**Cpsf3l – Integrator complex subunit 11 in Mus musculus**

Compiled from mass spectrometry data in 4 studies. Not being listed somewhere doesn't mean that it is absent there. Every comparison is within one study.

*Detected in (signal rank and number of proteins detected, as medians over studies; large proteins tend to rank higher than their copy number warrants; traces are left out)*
  N9 microglia	rank 2600 of 6300 (1 study)
  MH22a cells	rank 2700 of 6300 (1 study)
  Hepa 1-6 cells	rank 2300 of 4500 (1 study)
  NSC-34 cells	rank 3100 of 6300 (1 study)
  cortical astrocytes	rank 3600 of 6500 (1 study)
  ML-1 cells	rank 4700 of 7000 (1 study)